# lipM, Probable carboxylic ester hydrolase LipM in Mycobacterium tuberculosis

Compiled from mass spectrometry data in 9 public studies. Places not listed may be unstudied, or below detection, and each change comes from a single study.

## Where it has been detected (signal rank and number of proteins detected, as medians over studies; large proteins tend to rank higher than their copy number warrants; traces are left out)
  cultured cells | rank 800 of 2300 (8 studies, middle half 690 to 900)

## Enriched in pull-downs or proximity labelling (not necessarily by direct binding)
  TB15.3 pull-down vs FLAG control, in anti-FLAG pull-downs from Mycobacterium tuberculosis H37Rv: 4.6x (n=3)
  mutant TB15.3 pull-down vs FLAG control, in anti-FLAG pull-downs from Mycobacterium tuberculosis H37Rv: 6.6x (n=3)